## Leucine-rich repeat LGI family member 2 (Lgi2) in Mus musculus

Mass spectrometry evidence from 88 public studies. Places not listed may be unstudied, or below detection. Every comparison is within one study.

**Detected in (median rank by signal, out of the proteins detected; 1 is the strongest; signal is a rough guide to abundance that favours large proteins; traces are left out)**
- cerebellum; no. 1700 of 5700 (8 studies, middle half 1500 to 2200)
- ventral tegmental area; no. 1300 of 3200 (1 study)
- thalamus; no. 2200 of 8800 (1 study)
- spinal cord; no. 1400 of 3400 (4 studies, 1300 to 2300)
- primary neurons; no. 2800 of 9200 (1 study)
- striatum; no. 2800 of 7200 (4 studies, 2100 to 3200)
- brain; no. 2600 of 6000 (26 studies, middle half 2000 to 3100)
- hippocampus; no. 2600 of 5300 (19 studies, middle half 2400 to 2900)
- cerebral cortex; no. 3000 of 6800 (7 studies, 2000 to 4800)
- hypothalamus; no. 3200 of 6700 (4 studies, 2900 to 4800)
- sciatic nerve; no. 3500 of 7000 (3 studies, 2800 to 3700)
- cortex; no. 3400 of 6700 (1 study)
- prefrontal cortex; no. 3200 of 5600 (4 studies, 2300 to 3900)
- forebrain; no. 3700 of 7600 (1 study)
- nucleus accumbens; no. 3100 of 5400 (1 study)
- dorsal root ganglion; no. 3900 of 7900 (3 studies, 2800 to 5100)
- dentate gyrus; no. 3100 of 4700 (1 study)
- liver; no. 4200 of 8100 (2 studies, 2600 to 5800)
- kidney; no. 4600 of 8200 (2 studies, 3400 to 5900)

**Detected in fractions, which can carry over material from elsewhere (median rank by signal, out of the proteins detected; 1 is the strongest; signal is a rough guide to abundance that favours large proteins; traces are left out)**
- brain and spinal cord, myelin; no. 400 of 4400 (1 study)
- spinal cord, insoluble fraction; no. 890 of 3800 (1 study)
- brain, membranes; no. 1000 of 3900 (1 study)
- cerebral cortex, synaptosomes; no. 1600 of 8100 (1 study)
- hippocampus, synaptosomes; no. 1800 of 8100 (1 study)
- cerebral cortex, synaptoneurosomes; no. 2200 of 8600 (1 study)

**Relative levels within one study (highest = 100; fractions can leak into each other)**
- brain 100, liver 38, kidney 22
- brain 100, liver 20, kidney 19
- brain 100
- dorsal spinal cord 100, sciatic nerve 36, dorsal root ganglion 23
- cerebellum 100, tectum 73, striatum 48, hippocampus 35, down to frontal cortex 30

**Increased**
- 4 weeks vs 1 week of age, in brain of C57BL/6J mice: 2.3× (n=9)
- glutamatergic neuron-specific Fbxo7 knockout vs wild type, in synaptic membrane fraction from striatum of mice: 1.5× (n=3)

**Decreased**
- lysolecithin lesion at 14 dpi vs no injection, in corpus callosum of mice: 1.5× (n=5)

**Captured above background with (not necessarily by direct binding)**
- astrocyte TurboID endfoot pull-down vs tdTomato control pull-down, both PBS-injected, in streptavidin pull-downs of biotinylated proteins from isolated cortical blood vessels of adult mice with astrocyte-specific AAV expression: quantified only in TurboID PBS (n=3)

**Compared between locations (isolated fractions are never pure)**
- isolated brain endothelial cells vs full brain tissue, in Mus musculus: quantified only in Full brain (n=4)
- cerebellum vs frontal cortex, in Mus musculus: 3.1× higher (n=8)
- dorsal spinal cord vs dorsal root ganglia, in Mus musculus: 4.4× higher (n=6)
- kidney vs brain, in Mus musculus: 4.6× lower (n=2)
- kidney vs brain, in Mus musculus: 5.3× lower (n=2)
- liver vs brain, in Mus musculus: 2.6× lower (n=2)
- liver vs brain, in Mus musculus: 4.9× lower (n=2)